Proteins in human fetal spinal cord at mid-gestation (FFPE autopsy tissue) (rows 1–273 of 821)

Spinal cord was sampled from formalin-fixed, paraffin-embedded normal fetal autopsy specimens at 14–16 gestational weeks. At this age it is more mature than the forebrain, with established motor and sensory tracts and differentiating glia. Proteins were heat-extracted from punched cores and measured by label-free mass spectrometry.

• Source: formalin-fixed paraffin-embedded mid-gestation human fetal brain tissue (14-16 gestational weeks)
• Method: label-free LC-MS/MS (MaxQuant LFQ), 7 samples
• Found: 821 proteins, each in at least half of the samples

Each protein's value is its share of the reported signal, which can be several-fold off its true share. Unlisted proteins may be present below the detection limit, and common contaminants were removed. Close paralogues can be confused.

{"Symbol": "TUBA1A/TUBA3D/TUBA3C/…", "Accession": "Q71U36", "Abundance (%)": 8.9, "Seen in": "7/7"}
{"Symbol": "H2BC4/H2BC14/H2BC15/…", "Accession": "P62807", "Abundance (%)": 7.4, "Seen in": "7/7"}
{"Symbol": "H4C1", "Accession": "P62805", "Abundance (%)": 6.6, "Seen in": "7/7"}
{"Symbol": "ACTG1", "Accession": "P63261", "Abundance (%)": 5.3, "Seen in": "7/7"}
{"Symbol": "H2AC4/H2AC25", "Accession": "P04908", "Abundance (%)": 4.3, "Seen in": "7/7"}
{"Symbol": "ALB", "Accession": "P02768", "Abundance (%)": 4.2, "Seen in": "7/7"}
{"Symbol": "H3-3A", "Accession": "P84243", "Abundance (%)": 3.6, "Seen in": "7/7"}
{"Symbol": "TUBB4B", "Accession": "P68371", "Abundance (%)": 3.2, "Seen in": "7/7"}
{"Symbol": "TUBB2B", "Accession": "Q9BVA1", "Abundance (%)": 2.8, "Seen in": "7/7"}
{"Symbol": "VIM", "Accession": "P08670", "Abundance (%)": 2.4, "Seen in": "7/7"}
{"Symbol": "DPYSL2", "Accession": "Q16555", "Abundance (%)": 1.6, "Seen in": "7/7"}
{"Symbol": "HBA1", "Accession": "P69905", "Abundance (%)": 1.3, "Seen in": "7/7"}
{"Symbol": "HBG2", "Accession": "P69892", "Abundance (%)": 1.2, "Seen in": "7/7"}
{"Symbol": "DPYSL3", "Accession": "Q14195", "Abundance (%)": 1, "Seen in": "7/7"}
{"Symbol": "UBA52/RPS27A/UBB/…", "Accession": "P62987", "Abundance (%)": 0.96, "Seen in": "7/7"}
{"Symbol": "HSPA8", "Accession": "P11142", "Abundance (%)": 0.95, "Seen in": "7/7"}
{"Symbol": "MAP1B", "Accession": "P46821", "Abundance (%)": 0.93, "Seen in": "7/7"}
{"Symbol": "PRDX2", "Accession": "P32119", "Abundance (%)": 0.93, "Seen in": "7/7"}
{"Symbol": "PPIA", "Accession": "P62937", "Abundance (%)": 0.82, "Seen in": "7/7"}
{"Symbol": "YWHAZ", "Accession": "P63104", "Abundance (%)": 0.78, "Seen in": "7/7"}
{"Symbol": "TUBB3", "Accession": "Q13509", "Abundance (%)": 0.77, "Seen in": "7/7"}
{"Symbol": "ATP5F1A", "Accession": "P25705", "Abundance (%)": 0.71, "Seen in": "7/7"}
{"Symbol": "CALM3/CALM2/CALM1", "Accession": "P0DP25", "Abundance (%)": 0.64, "Seen in": "7/7"}
{"Symbol": "PKM", "Accession": "P14618", "Abundance (%)": 0.6, "Seen in": "7/7"}
{"Symbol": "INA", "Accession": "Q16352", "Abundance (%)": 0.59, "Seen in": "7/7"}
{"Symbol": "GFAP", "Accession": "P14136", "Abundance (%)": 0.58, "Seen in": "7/7"}
{"Symbol": "TUBB", "Accession": "P07437", "Abundance (%)": 0.53, "Seen in": "7/7"}
{"Symbol": "TNC", "Accession": "P24821", "Abundance (%)": 0.48, "Seen in": "7/7"}
{"Symbol": "HSP90AA1", "Accession": "P07900", "Abundance (%)": 0.45, "Seen in": "7/7"}
{"Symbol": "STMN1", "Accession": "P16949", "Abundance (%)": 0.44, "Seen in": "7/7"}
{"Symbol": "GAPDH", "Accession": "P04406", "Abundance (%)": 0.42, "Seen in": "7/7"}
{"Symbol": "ATP5F1B", "Accession": "P06576", "Abundance (%)": 0.41, "Seen in": "7/7"}
{"Symbol": "ENO2", "Accession": "P09104", "Abundance (%)": 0.41, "Seen in": "7/7"}
{"Symbol": "ALDOC", "Accession": "P09972", "Abundance (%)": 0.4, "Seen in": "7/7"}
{"Symbol": "ATP1A3", "Accession": "P13637", "Abundance (%)": 0.4, "Seen in": "7/7"}
{"Symbol": "YWHAG", "Accession": "P61981", "Abundance (%)": 0.39, "Seen in": "7/7"}
{"Symbol": "CNTN1", "Accession": "Q12860", "Abundance (%)": 0.39, "Seen in": "7/7"}
{"Symbol": "ENO1", "Accession": "P06733", "Abundance (%)": 0.39, "Seen in": "7/7"}
{"Symbol": "CKB", "Accession": "P12277", "Abundance (%)": 0.37, "Seen in": "7/7"}
{"Symbol": "CFL1", "Accession": "P23528", "Abundance (%)": 0.37, "Seen in": "7/7"}
{"Symbol": "GNAO1", "Accession": "P09471", "Abundance (%)": 0.36, "Seen in": "7/7"}
{"Symbol": "SPTAN1", "Accession": "Q13813", "Abundance (%)": 0.36, "Seen in": "7/7"}
{"Symbol": "CRMP1", "Accession": "Q14194", "Abundance (%)": 0.33, "Seen in": "7/7"}
{"Symbol": "HBB", "Accession": "P68871", "Abundance (%)": 0.33, "Seen in": "7/7"}
{"Symbol": "EEF1A1P5/EEF1A1", "Accession": "Q5VTE0", "Abundance (%)": 0.32, "Seen in": "7/7"}
{"Symbol": "GDI1", "Accession": "P31150", "Abundance (%)": 0.3, "Seen in": "7/7"}
{"Symbol": "ANXA5", "Accession": "P08758", "Abundance (%)": 0.3, "Seen in": "7/7"}
{"Symbol": "NEFL", "Accession": "P07196", "Abundance (%)": 0.28, "Seen in": "7/7"}
{"Symbol": "FABP7", "Accession": "O15540", "Abundance (%)": 0.27, "Seen in": "7/7"}
{"Symbol": "ALDOA", "Accession": "P04075", "Abundance (%)": 0.27, "Seen in": "7/7"}
{"Symbol": "SPTBN1", "Accession": "Q01082", "Abundance (%)": 0.26, "Seen in": "7/7"}
{"Symbol": "YWHAH", "Accession": "Q04917", "Abundance (%)": 0.25, "Seen in": "7/7"}
{"Symbol": "UCHL1", "Accession": "P09936", "Abundance (%)": 0.25, "Seen in": "7/7"}
{"Symbol": "DPYSL5", "Accession": "Q9BPU6", "Abundance (%)": 0.25, "Seen in": "7/7"}
{"Symbol": "L1CAM", "Accession": "P32004", "Abundance (%)": 0.24, "Seen in": "7/7"}
{"Symbol": "GNB1", "Accession": "P62873", "Abundance (%)": 0.24, "Seen in": "7/7"}
{"Symbol": "DDAH1", "Accession": "O94760", "Abundance (%)": 0.24, "Seen in": "7/7"}
{"Symbol": "NEFM", "Accession": "P07197", "Abundance (%)": 0.23, "Seen in": "7/7"}
{"Symbol": "MAPT", "Accession": "P10636", "Abundance (%)": 0.23, "Seen in": "7/7"}
{"Symbol": "YWHAE", "Accession": "P62258", "Abundance (%)": 0.22, "Seen in": "7/7"}
{"Symbol": "FSCN1", "Accession": "Q16658", "Abundance (%)": 0.22, "Seen in": "7/7"}
{"Symbol": "PRDX1", "Accession": "Q06830", "Abundance (%)": 0.2, "Seen in": "7/7"}
{"Symbol": "TPI1", "Accession": "P60174", "Abundance (%)": 0.2, "Seen in": "7/7"}
{"Symbol": "NCAN", "Accession": "O14594", "Abundance (%)": 0.19, "Seen in": "7/7"}
{"Symbol": "HSPA1B/HSPA1A", "Accession": "P0DMV9", "Abundance (%)": 0.18, "Seen in": "7/7"}
{"Symbol": "FABP5", "Accession": "Q01469", "Abundance (%)": 0.18, "Seen in": "7/7"}
{"Symbol": "MAP2", "Accession": "P11137", "Abundance (%)": 0.17, "Seen in": "7/7"}
{"Symbol": "STXBP1", "Accession": "P61764", "Abundance (%)": 0.17, "Seen in": "7/7"}
{"Symbol": "PGK1", "Accession": "P00558", "Abundance (%)": 0.17, "Seen in": "7/7"}
{"Symbol": "NCAM1", "Accession": "P13591", "Abundance (%)": 0.17, "Seen in": "7/7"}
{"Symbol": "PCSK1N", "Accession": "Q9UHG2", "Abundance (%)": 0.16, "Seen in": "7/7"}
{"Symbol": "UBA1", "Accession": "P22314", "Abundance (%)": 0.16, "Seen in": "7/7"}
{"Symbol": "DYNC1H1", "Accession": "Q14204", "Abundance (%)": 0.16, "Seen in": "7/7"}
{"Symbol": "TUBB2A", "Accession": "Q13885", "Abundance (%)": 0.15, "Seen in": "6/7"}
{"Symbol": "RAB11B/RAB11A", "Accession": "Q15907", "Abundance (%)": 0.15, "Seen in": "7/7"}
{"Symbol": "DYNLRB1/DYNLRB2", "Accession": "Q9NP97", "Abundance (%)": 0.15, "Seen in": "7/7"}
{"Symbol": "GNB2", "Accession": "P62879", "Abundance (%)": 0.15, "Seen in": "5/7"}
{"Symbol": "LDHB", "Accession": "P07195", "Abundance (%)": 0.15, "Seen in": "7/7"}
{"Symbol": "AFP", "Accession": "P02771", "Abundance (%)": 0.14, "Seen in": "7/7"}
{"Symbol": "VCP", "Accession": "P55072", "Abundance (%)": 0.14, "Seen in": "7/7"}
{"Symbol": "LDHA", "Accession": "P00338", "Abundance (%)": 0.14, "Seen in": "7/7"}
{"Symbol": "GOT1", "Accession": "P17174", "Abundance (%)": 0.13, "Seen in": "7/7"}
{"Symbol": "TPM3", "Accession": "P06753", "Abundance (%)": 0.13, "Seen in": "7/7"}
{"Symbol": "CAPZA2", "Accession": "P47755", "Abundance (%)": 0.13, "Seen in": "7/7"}
{"Symbol": "H1-4", "Accession": "P10412", "Abundance (%)": 0.13, "Seen in": "7/7"}
{"Symbol": "CLTC", "Accession": "Q00610", "Abundance (%)": 0.13, "Seen in": "7/7"}
{"Symbol": "SRSF3", "Accession": "P84103", "Abundance (%)": 0.13, "Seen in": "7/7"}
{"Symbol": "TBCA", "Accession": "O75347", "Abundance (%)": 0.13, "Seen in": "7/7"}
{"Symbol": "GLUD1/GLUD2", "Accession": "P00367", "Abundance (%)": 0.12, "Seen in": "7/7"}
{"Symbol": "TUBB4A", "Accession": "P04350", "Abundance (%)": 0.12, "Seen in": "7/7"}
{"Symbol": "CCT2", "Accession": "P78371", "Abundance (%)": 0.12, "Seen in": "7/7"}
{"Symbol": "HNRNPA2B1", "Accession": "P22626", "Abundance (%)": 0.12, "Seen in": "7/7"}
{"Symbol": "H1-5", "Accession": "P16401", "Abundance (%)": 0.12, "Seen in": "7/7"}
{"Symbol": "ANXA6", "Accession": "P08133", "Abundance (%)": 0.12, "Seen in": "7/7"}
{"Symbol": "ANK2", "Accession": "Q01484", "Abundance (%)": 0.12, "Seen in": "7/7"}
{"Symbol": "PRPH", "Accession": "P41219", "Abundance (%)": 0.12, "Seen in": "7/7"}
{"Symbol": "MDH2", "Accession": "P40926", "Abundance (%)": 0.11, "Seen in": "7/7"}
{"Symbol": "HSPE1", "Accession": "P61604", "Abundance (%)": 0.11, "Seen in": "7/7"}
{"Symbol": "RPSA", "Accession": "P08865", "Abundance (%)": 0.11, "Seen in": "7/7"}
{"Symbol": "TTR", "Accession": "P02766", "Abundance (%)": 0.11, "Seen in": "7/7"}
{"Symbol": "HSPA5", "Accession": "P11021", "Abundance (%)": 0.11, "Seen in": "7/7"}
{"Symbol": "HSP90AB1", "Accession": "P08238", "Abundance (%)": 0.11, "Seen in": "7/7"}
{"Symbol": "ATP1B1", "Accession": "P05026", "Abundance (%)": 0.11, "Seen in": "7/7"}
{"Symbol": "EIF4A2", "Accession": "Q14240", "Abundance (%)": 0.1, "Seen in": "7/7"}
{"Symbol": "PTMA", "Accession": "P06454", "Abundance (%)": 0.1, "Seen in": "5/7"}
{"Symbol": "MIF", "Accession": "P14174", "Abundance (%)": 0.1, "Seen in": "7/7"}
{"Symbol": "PEBP1", "Accession": "P30086", "Abundance (%)": 0.1, "Seen in": "7/7"}
{"Symbol": "CRABP1", "Accession": "P29762", "Abundance (%)": 0.099, "Seen in": "7/7"}
{"Symbol": "LRP1", "Accession": "Q07954", "Abundance (%)": 0.097, "Seen in": "7/7"}
{"Symbol": "TKT", "Accession": "P29401", "Abundance (%)": 0.097, "Seen in": "7/7"}
{"Symbol": "PGLS", "Accession": "O95336", "Abundance (%)": 0.095, "Seen in": "7/7"}
{"Symbol": "HNRNPK", "Accession": "P61978", "Abundance (%)": 0.094, "Seen in": "7/7"}
{"Symbol": "RAB2A/RAB2B", "Accession": "P61019", "Abundance (%)": 0.093, "Seen in": "7/7"}
{"Symbol": "RPS20", "Accession": "P60866", "Abundance (%)": 0.093, "Seen in": "7/7"}
{"Symbol": "PAFAH1B3", "Accession": "Q15102", "Abundance (%)": 0.091, "Seen in": "7/7"}
{"Symbol": "TNR", "Accession": "Q92752", "Abundance (%)": 0.09, "Seen in": "7/7"}
{"Symbol": "DBN1", "Accession": "Q16643", "Abundance (%)": 0.087, "Seen in": "7/7"}
{"Symbol": "TCP1", "Accession": "P17987", "Abundance (%)": 0.086, "Seen in": "7/7"}
{"Symbol": "HNRNPA1/HNRNPA1L2", "Accession": "P09651", "Abundance (%)": 0.086, "Seen in": "7/7"}
{"Symbol": "MACROH2A2", "Accession": "Q9P0M6", "Abundance (%)": 0.085, "Seen in": "7/7"}
{"Symbol": "SNRPD3", "Accession": "P62318", "Abundance (%)": 0.084, "Seen in": "7/7"}
{"Symbol": "PRF1", "Accession": "P14222", "Abundance (%)": 0.083, "Seen in": "7/7"}
{"Symbol": "UBE2N/UBE2NL", "Accession": "P61088", "Abundance (%)": 0.083, "Seen in": "7/7"}
{"Symbol": "MSN", "Accession": "P26038", "Abundance (%)": 0.083, "Seen in": "7/7"}
{"Symbol": "NCL", "Accession": "P19338", "Abundance (%)": 0.082, "Seen in": "7/7"}
{"Symbol": "HK1", "Accession": "P19367", "Abundance (%)": 0.082, "Seen in": "7/7"}
{"Symbol": "RPS3", "Accession": "P23396", "Abundance (%)": 0.081, "Seen in": "7/7"}
{"Symbol": "ARPC4", "Accession": "P59998", "Abundance (%)": 0.08, "Seen in": "7/7"}
{"Symbol": "FLNC", "Accession": "Q14315", "Abundance (%)": 0.079, "Seen in": "7/7"}
{"Symbol": "GDI2", "Accession": "P50395", "Abundance (%)": 0.079, "Seen in": "7/7"}
{"Symbol": "PGAM1/PGAM2", "Accession": "P18669", "Abundance (%)": 0.078, "Seen in": "7/7"}
{"Symbol": "HSPD1", "Accession": "P10809", "Abundance (%)": 0.077, "Seen in": "7/7"}
{"Symbol": "SRSF7", "Accession": "Q16629", "Abundance (%)": 0.076, "Seen in": "7/7"}
{"Symbol": "PLEC", "Accession": "Q15149", "Abundance (%)": 0.076, "Seen in": "7/7"}
{"Symbol": "ERH", "Accession": "P84090", "Abundance (%)": 0.075, "Seen in": "7/7"}
{"Symbol": "CCT8", "Accession": "P50990", "Abundance (%)": 0.075, "Seen in": "7/7"}
{"Symbol": "DNM1", "Accession": "Q05193", "Abundance (%)": 0.075, "Seen in": "7/7"}
{"Symbol": "RPS7", "Accession": "P62081", "Abundance (%)": 0.074, "Seen in": "7/7"}
{"Symbol": "ATP6V1B2", "Accession": "P21281", "Abundance (%)": 0.072, "Seen in": "7/7"}
{"Symbol": "HP1BP3", "Accession": "Q5SSJ5", "Abundance (%)": 0.072, "Seen in": "7/7"}
{"Symbol": "YWHAQ", "Accession": "P27348", "Abundance (%)": 0.071, "Seen in": "7/7"}
{"Symbol": "ATP1A1", "Accession": "P05023", "Abundance (%)": 0.071, "Seen in": "7/7"}
{"Symbol": "RPS16", "Accession": "P62249", "Abundance (%)": 0.071, "Seen in": "7/7"}
{"Symbol": "GNAQ", "Accession": "P50148", "Abundance (%)": 0.068, "Seen in": "7/7"}
{"Symbol": "MDH1", "Accession": "P40925", "Abundance (%)": 0.068, "Seen in": "6/7"}
{"Symbol": "EEF1G", "Accession": "P26641", "Abundance (%)": 0.068, "Seen in": "7/7"}
{"Symbol": "PDIA3", "Accession": "P30101", "Abundance (%)": 0.067, "Seen in": "7/7"}
{"Symbol": "NSF", "Accession": "P46459", "Abundance (%)": 0.067, "Seen in": "7/7"}
{"Symbol": "SNAP25", "Accession": "P60880", "Abundance (%)": 0.066, "Seen in": "7/7"}
{"Symbol": "DDAH2", "Accession": "O95865", "Abundance (%)": 0.066, "Seen in": "7/7"}
{"Symbol": "RAB7A", "Accession": "P51149", "Abundance (%)": 0.065, "Seen in": "7/7"}
{"Symbol": "ATP6V1A", "Accession": "P38606", "Abundance (%)": 0.065, "Seen in": "7/7"}
{"Symbol": "PFN1", "Accession": "P07737", "Abundance (%)": 0.063, "Seen in": "7/7"}
{"Symbol": "SFPQ", "Accession": "P23246", "Abundance (%)": 0.063, "Seen in": "7/7"}
{"Symbol": "USP5", "Accession": "P45974", "Abundance (%)": 0.062, "Seen in": "7/7"}
{"Symbol": "GANAB", "Accession": "Q14697", "Abundance (%)": 0.062, "Seen in": "7/7"}
{"Symbol": "EEF2", "Accession": "P13639", "Abundance (%)": 0.062, "Seen in": "7/7"}
{"Symbol": "PHB1", "Accession": "P35232", "Abundance (%)": 0.062, "Seen in": "6/7"}
{"Symbol": "TMSB10", "Accession": "P63313", "Abundance (%)": 0.061, "Seen in": "7/7"}
{"Symbol": "MACROH2A1", "Accession": "O75367", "Abundance (%)": 0.061, "Seen in": "7/7"}
{"Symbol": "LRRC47", "Accession": "Q8N1G4", "Abundance (%)": 0.06, "Seen in": "7/7"}
{"Symbol": "NPEPPS", "Accession": "P55786", "Abundance (%)": 0.06, "Seen in": "7/7"}
{"Symbol": "COL6A3", "Accession": "P12111", "Abundance (%)": 0.06, "Seen in": "7/7"}
{"Symbol": "SEPTIN11", "Accession": "Q9NVA2", "Abundance (%)": 0.06, "Seen in": "6/7"}
{"Symbol": "SERPINA1", "Accession": "P01009", "Abundance (%)": 0.06, "Seen in": "7/7"}
{"Symbol": "FASN", "Accession": "P49327", "Abundance (%)": 0.06, "Seen in": "7/7"}
{"Symbol": "DCX", "Accession": "O43602", "Abundance (%)": 0.059, "Seen in": "7/7"}
{"Symbol": "RAB6A", "Accession": "P20340", "Abundance (%)": 0.059, "Seen in": "7/7"}
{"Symbol": "RBMX/RBMXL1", "Accession": "P38159", "Abundance (%)": 0.059, "Seen in": "7/7"}
{"Symbol": "KCTD12", "Accession": "Q96CX2", "Abundance (%)": 0.059, "Seen in": "7/7"}
{"Symbol": "H2BC21/H2BC11", "Accession": "Q16778", "Abundance (%)": 0.059, "Seen in": "6/7"}
{"Symbol": "HSPB1", "Accession": "P04792", "Abundance (%)": 0.059, "Seen in": "7/7"}
{"Symbol": "CCT4", "Accession": "P50991", "Abundance (%)": 0.058, "Seen in": "7/7"}
{"Symbol": "TF", "Accession": "P02787", "Abundance (%)": 0.058, "Seen in": "7/7"}
{"Symbol": "CCT6A", "Accession": "P40227", "Abundance (%)": 0.057, "Seen in": "7/7"}
{"Symbol": "RPL12", "Accession": "P30050", "Abundance (%)": 0.057, "Seen in": "7/7"}
{"Symbol": "VAT1", "Accession": "Q99536", "Abundance (%)": 0.057, "Seen in": "7/7"}
{"Symbol": "CNRIP1", "Accession": "Q96F85", "Abundance (%)": 0.056, "Seen in": "6/7"}
{"Symbol": "PHPT1", "Accession": "Q9NRX4", "Abundance (%)": 0.054, "Seen in": "4/7"}
{"Symbol": "BASP1", "Accession": "P80723", "Abundance (%)": 0.054, "Seen in": "7/7"}
{"Symbol": "PYGB", "Accession": "P11216", "Abundance (%)": 0.053, "Seen in": "7/7"}
{"Symbol": "STX1B", "Accession": "P61266", "Abundance (%)": 0.053, "Seen in": "7/7"}
{"Symbol": "GAP43", "Accession": "P17677", "Abundance (%)": 0.053, "Seen in": "7/7"}
{"Symbol": "DPYSL4", "Accession": "O14531", "Abundance (%)": 0.053, "Seen in": "7/7"}
{"Symbol": "BCAN", "Accession": "Q96GW7", "Abundance (%)": 0.052, "Seen in": "7/7"}
{"Symbol": "HNRNPH1", "Accession": "P31943", "Abundance (%)": 0.052, "Seen in": "7/7"}
{"Symbol": "VCAN", "Accession": "P13611", "Abundance (%)": 0.052, "Seen in": "7/7"}
{"Symbol": "HNRNPR", "Accession": "O43390", "Abundance (%)": 0.051, "Seen in": "7/7"}
{"Symbol": "PABPC1", "Accession": "P11940", "Abundance (%)": 0.051, "Seen in": "7/7"}
{"Symbol": "SLC3A2", "Accession": "P08195", "Abundance (%)": 0.051, "Seen in": "7/7"}
{"Symbol": "RAN", "Accession": "P62826", "Abundance (%)": 0.051, "Seen in": "7/7"}
{"Symbol": "PPP2R1A", "Accession": "P30153", "Abundance (%)": 0.05, "Seen in": "7/7"}
{"Symbol": "HNRNPC", "Accession": "P07910", "Abundance (%)": 0.05, "Seen in": "7/7"}
{"Symbol": "RPL7", "Accession": "P18124", "Abundance (%)": 0.05, "Seen in": "7/7"}
{"Symbol": "PSMB6", "Accession": "P28072", "Abundance (%)": 0.05, "Seen in": "7/7"}
{"Symbol": "H2AC14/H2AC12/H2AC11/…", "Accession": "Q99878", "Abundance (%)": 0.05, "Seen in": "7/7"}
{"Symbol": "AK1", "Accession": "P00568", "Abundance (%)": 0.05, "Seen in": "7/7"}
{"Symbol": "AP2B1", "Accession": "P63010", "Abundance (%)": 0.05, "Seen in": "7/7"}
{"Symbol": "CCT3", "Accession": "P49368", "Abundance (%)": 0.049, "Seen in": "7/7"}
{"Symbol": "SNRPD1", "Accession": "P62314", "Abundance (%)": 0.049, "Seen in": "7/7"}
{"Symbol": "RPS14", "Accession": "P62263", "Abundance (%)": 0.049, "Seen in": "7/7"}
{"Symbol": "PRDX5", "Accession": "P30044", "Abundance (%)": 0.049, "Seen in": "7/7"}
{"Symbol": "RPL13", "Accession": "P26373", "Abundance (%)": 0.048, "Seen in": "7/7"}
{"Symbol": "ANXA2/ANXA2P2", "Accession": "P07355", "Abundance (%)": 0.048, "Seen in": "7/7"}
{"Symbol": "HNRNPD", "Accession": "Q14103", "Abundance (%)": 0.048, "Seen in": "7/7"}
{"Symbol": "CAND1", "Accession": "Q86VP6", "Abundance (%)": 0.048, "Seen in": "7/7"}
{"Symbol": "PHGDH", "Accession": "O43175", "Abundance (%)": 0.047, "Seen in": "7/7"}
{"Symbol": "MAP4", "Accession": "P27816", "Abundance (%)": 0.046, "Seen in": "7/7"}
{"Symbol": "HNRNPU", "Accession": "Q00839", "Abundance (%)": 0.046, "Seen in": "7/7"}
{"Symbol": "FARSB", "Accession": "Q9NSD9", "Abundance (%)": 0.046, "Seen in": "7/7"}
{"Symbol": "SRSF1", "Accession": "Q07955", "Abundance (%)": 0.046, "Seen in": "7/7"}
{"Symbol": "RPS9", "Accession": "P46781", "Abundance (%)": 0.046, "Seen in": "7/7"}
{"Symbol": "PGRMC1", "Accession": "O00264", "Abundance (%)": 0.046, "Seen in": "6/7"}
{"Symbol": "IRGQ", "Accession": "Q8WZA9", "Abundance (%)": 0.046, "Seen in": "7/7"}
{"Symbol": "CNDP2", "Accession": "Q96KP4", "Abundance (%)": 0.045, "Seen in": "7/7"}
{"Symbol": "H1-2", "Accession": "P16403", "Abundance (%)": 0.045, "Seen in": "6/7"}
{"Symbol": "ARHGDIA", "Accession": "P52565", "Abundance (%)": 0.045, "Seen in": "7/7"}
{"Symbol": "KPNB1", "Accession": "Q14974", "Abundance (%)": 0.044, "Seen in": "7/7"}
{"Symbol": "LMNB1", "Accession": "P20700", "Abundance (%)": 0.044, "Seen in": "7/7"}
{"Symbol": "TMSB4X", "Accession": "P62328", "Abundance (%)": 0.044, "Seen in": "7/7"}
{"Symbol": "HSPA9", "Accession": "P38646", "Abundance (%)": 0.044, "Seen in": "7/7"}
{"Symbol": "AP2A1", "Accession": "O95782", "Abundance (%)": 0.044, "Seen in": "7/7"}
{"Symbol": "EEF1D", "Accession": "P29692", "Abundance (%)": 0.044, "Seen in": "7/7"}
{"Symbol": "PTMS", "Accession": "P20962", "Abundance (%)": 0.043, "Seen in": "5/7"}
{"Symbol": "UBE2V2", "Accession": "Q15819", "Abundance (%)": 0.043, "Seen in": "7/7"}
{"Symbol": "RAB1A", "Accession": "P62820", "Abundance (%)": 0.043, "Seen in": "7/7"}
{"Symbol": "PSMA6", "Accession": "P60900", "Abundance (%)": 0.043, "Seen in": "7/7"}
{"Symbol": "PRDX6", "Accession": "P30041", "Abundance (%)": 0.042, "Seen in": "7/7"}
{"Symbol": "STMN2", "Accession": "Q93045", "Abundance (%)": 0.042, "Seen in": "7/7"}
{"Symbol": "RTN4", "Accession": "Q9NQC3", "Abundance (%)": 0.041, "Seen in": "7/7"}
{"Symbol": "EXOC3L4", "Accession": "Q17RC7", "Abundance (%)": 0.041, "Seen in": "6/7"}
{"Symbol": "NFASC", "Accession": "O94856", "Abundance (%)": 0.041, "Seen in": "7/7"}
{"Symbol": "ATP5F1D", "Accession": "P30049", "Abundance (%)": 0.041, "Seen in": "7/7"}
{"Symbol": "H1-0", "Accession": "P07305", "Abundance (%)": 0.041, "Seen in": "7/7"}
{"Symbol": "MAPK1", "Accession": "P28482", "Abundance (%)": 0.041, "Seen in": "7/7"}
{"Symbol": "PRKAR2B", "Accession": "P31323", "Abundance (%)": 0.04, "Seen in": "7/7"}
{"Symbol": "PDCD5", "Accession": "O14737", "Abundance (%)": 0.04, "Seen in": "6/7"}
{"Symbol": "PGD", "Accession": "P52209", "Abundance (%)": 0.039, "Seen in": "7/7"}
{"Symbol": "CACNA2D1", "Accession": "P54289", "Abundance (%)": 0.039, "Seen in": "7/7"}
{"Symbol": "PFKP", "Accession": "Q01813", "Abundance (%)": 0.039, "Seen in": "7/7"}
{"Symbol": "SCRN1", "Accession": "Q12765", "Abundance (%)": 0.039, "Seen in": "7/7"}
{"Symbol": "VAMP2", "Accession": "P63027", "Abundance (%)": 0.038, "Seen in": "7/7"}
{"Symbol": "HSD17B10", "Accession": "Q99714", "Abundance (%)": 0.038, "Seen in": "7/7"}
{"Symbol": "TPM1", "Accession": "P09493", "Abundance (%)": 0.038, "Seen in": "7/7"}
{"Symbol": "WDR1", "Accession": "O75083", "Abundance (%)": 0.038, "Seen in": "7/7"}
{"Symbol": "ACO2", "Accession": "Q99798", "Abundance (%)": 0.038, "Seen in": "7/7"}
{"Symbol": "DLST", "Accession": "P36957", "Abundance (%)": 0.038, "Seen in": "7/7"}
{"Symbol": "AMPH", "Accession": "P49418", "Abundance (%)": 0.038, "Seen in": "6/7"}
{"Symbol": "PTPRZ1", "Accession": "P23471", "Abundance (%)": 0.038, "Seen in": "7/7"}
{"Symbol": "ADD1", "Accession": "P35611", "Abundance (%)": 0.038, "Seen in": "7/7"}
{"Symbol": "GPI", "Accession": "P06744", "Abundance (%)": 0.038, "Seen in": "7/7"}
{"Symbol": "LIN7C/LIN7A", "Accession": "Q9NUP9", "Abundance (%)": 0.038, "Seen in": "7/7"}
{"Symbol": "COX5B", "Accession": "P10606", "Abundance (%)": 0.037, "Seen in": "6/7"}
{"Symbol": "HSP90B1", "Accession": "P14625", "Abundance (%)": 0.037, "Seen in": "7/7"}
{"Symbol": "CAPZA1", "Accession": "P52907", "Abundance (%)": 0.037, "Seen in": "7/7"}
{"Symbol": "EPB41L1", "Accession": "Q9H4G0", "Abundance (%)": 0.037, "Seen in": "7/7"}
{"Symbol": "ATP6V1G2", "Accession": "O95670", "Abundance (%)": 0.037, "Seen in": "7/7"}
{"Symbol": "MT-CO2", "Accession": "P00403", "Abundance (%)": 0.037, "Seen in": "6/7"}
{"Symbol": "DBI", "Accession": "P07108", "Abundance (%)": 0.036, "Seen in": "6/7"}
{"Symbol": "SEPTIN3", "Accession": "Q9UH03", "Abundance (%)": 0.036, "Seen in": "7/7"}
{"Symbol": "VDAC2", "Accession": "P45880", "Abundance (%)": 0.036, "Seen in": "6/7"}
{"Symbol": "SCG2", "Accession": "P13521", "Abundance (%)": 0.036, "Seen in": "6/7"}
{"Symbol": "SET/SETSIP", "Accession": "Q01105", "Abundance (%)": 0.036, "Seen in": "6/7"}
{"Symbol": "SNCG", "Accession": "O76070", "Abundance (%)": 0.036, "Seen in": "6/7"}
{"Symbol": "SEPTIN2", "Accession": "Q15019", "Abundance (%)": 0.035, "Seen in": "7/7"}
{"Symbol": "RPS28", "Accession": "P62857", "Abundance (%)": 0.035, "Seen in": "7/7"}
{"Symbol": "RPS18", "Accession": "P62269", "Abundance (%)": 0.035, "Seen in": "7/7"}
{"Symbol": "HINT1", "Accession": "P49773", "Abundance (%)": 0.035, "Seen in": "7/7"}
{"Symbol": "MAP1A", "Accession": "P78559", "Abundance (%)": 0.035, "Seen in": "7/7"}
{"Symbol": "CUTA", "Accession": "O60888", "Abundance (%)": 0.035, "Seen in": "6/7"}
{"Symbol": "RPS2", "Accession": "P15880", "Abundance (%)": 0.035, "Seen in": "7/7"}
{"Symbol": "HNRNPH3", "Accession": "P31942", "Abundance (%)": 0.035, "Seen in": "6/7"}
{"Symbol": "ATP5PO", "Accession": "P48047", "Abundance (%)": 0.035, "Seen in": "7/7"}

Unlike the forebrain germinal regions, tubulin outranks the histones here. Markers of maturing neurons and axons are prominent, including alpha-internexin, neurofilament light chain, contactin-1, gamma-enolase and the neuronal sodium pump subunit ATP1A3. Glial markers such as GFAP, tenascin-C and aldolase C are also prominent, consistent with astrocyte development in the cord.